# Glycine max Methyltransferase (SMT2-1) [D2D5G3]

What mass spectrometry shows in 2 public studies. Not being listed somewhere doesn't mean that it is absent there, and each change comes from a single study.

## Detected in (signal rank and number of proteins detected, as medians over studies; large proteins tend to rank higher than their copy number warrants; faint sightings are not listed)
leaf [no. 2300 of 7200 (1 study)]
root [no. 2400 of 5500 (1 study)]

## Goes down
flooding (2 days) vs non-flooded, in wild type, in roots including hypocotyl of 4-day-old soybean seedlings, cultivar Enrei: 1.9x (n=3)
flooding (2 days) vs non-flooded, in mutant line, in roots including hypocotyl of 4-day-old soybean seedlings, flooding-tolerant mutant line: 2.2x (n=3)